# Mus musculus Afap1l1 (Actin filament-associated protein 1-like 1)

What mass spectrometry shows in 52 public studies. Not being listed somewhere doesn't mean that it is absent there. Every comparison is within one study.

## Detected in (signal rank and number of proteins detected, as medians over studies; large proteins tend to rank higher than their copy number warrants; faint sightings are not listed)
liver sinusoidal endothelial cells — no. 1900 of 6500 (1 study)
liver endothelial cells — no. 1500 of 4100 (1 study)
glomerular endothelial cells — no. 1700 of 4000 (1 study)
lung — no. 2500 of 6300 (15 studies, middle half 2200 to 2900)
peritoneal macrophages — no. 3000 of 6800 (1 study)
heart left ventricle — no. 2700 of 5100 (1 study)
Hepa 1-6 cells — no. 2600 of 4500 (1 study)
heart — no. 2700 of 4800 (7 studies, 2200 to 3600)
forebrain — no. 3500 of 7600 (1 study)
glomeruli — no. 4100 of 9700 (1 study)
brain endothelial cells — no. 3100 of 5500 (3 studies, 1500 to 3500)
kidney glomerulus — no. 4000 of 8800 (1 study)
blood progenitor cells — no. 4000 of 8300 (1 study)
diaphragm — no. 3400 of 6100 (1 study)
bEnd.3 cells — no. 3200 of 5300 (2 studies, 2900 to 3600)
left atrium — no. 3300 of 5300 (2 studies)
right atrium — no. 3400 of 5500 (2 studies, 3200 to 3600)
left ventricle — no. 3200 of 4800 (2 studies)
posterior presomitic mesoderm — no. 4000 of 7400 (1 study)
right ventricle — no. 3300 of 4900 (2 studies, 3200 to 3400)
glomerulus — no. 3900 of 6200 (2 studies, 2200 to 5700)
anterior presomitic mesoderm — no. 4400 of 7500 (1 study)
cardiac outflow tract — no. 4200 of 6200 (1 study)
splenic red pulp macrophages — no. 4400 of 6400 (1 study)
somites — no. 4900 of 7500 (1 study)
brown adipose tissue — no. 5400 of 7900 (1 study)
subcutaneous adipose tissue — no. 6000 of 8700 (1 study)
visceral adipose tissue — no. 6100 of 8700 (1 study)
brain — no. 7400 of 11000 (1 study)

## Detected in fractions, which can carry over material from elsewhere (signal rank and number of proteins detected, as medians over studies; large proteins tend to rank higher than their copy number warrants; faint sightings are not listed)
small intestinal epithelial cells, membranes — no. 1500 of 6400 (1 study)
brain microvessels, microvascular fragments — no. 1900 of 9100 (1 study)
lung, nuclear extract — no. 1800 of 7400 (1 study)

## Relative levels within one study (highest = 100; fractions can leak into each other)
glomerular endothelial cells 100

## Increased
high-fat diet vs normal chow diet, in interscapular brown adipose tissue of mice: 1.4× (n=4)

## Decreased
heterozygous Chchd10 mutant knock-in vs wild type, in heart tissue of mice: 1.6× (n=4)
differentiated enterocyte-like state (Wnt inhibition with IWP-2) vs crypt-like state (Wnt stimulation with CHIR99021), in mini-gut organoids grown from mouse Lgr5+ intestinal stem cells in Matrigel: quantified only in crypt-like (n=3)
differentiated (Wnt inhibition, IWP-2) vs crypt-like (Wnt stimulation, CHIR99021), in mini-gut organoids grown in Matrigel from mouse Lgr5+ intestinal stem cells: quantified only in Crypt-like (n=3)
bleomycin vs saline, in Vcan heterozygous mice, in lung tissue of mice: 1.8× (n=3)
Pkp2 conditional knockout vs control, in right ventricle of mice: 1.4× (n=5)

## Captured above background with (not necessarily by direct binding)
KLF5 antibody pull-down vs IgG control, in anti-KLF5 and control IgG immunoprecipitations from mouse trophoblast stem cells: quantified only in TSC KLF5 (n=3)

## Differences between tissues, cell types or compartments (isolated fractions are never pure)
lung vs liver, ZT7, in Mus musculus nuclear extract: quantified only in Lung ZT7 (n=3)
lung vs liver, ZT10, in Mus musculus nuclear extract: quantified only in Lung ZT10 (n=3)
mesangial cells vs endothelial cells, in Mus musculus: quantified only in endothelial (n=5)
podocytes vs endothelial cells, in Mus musculus: quantified only in endothelial (n=5)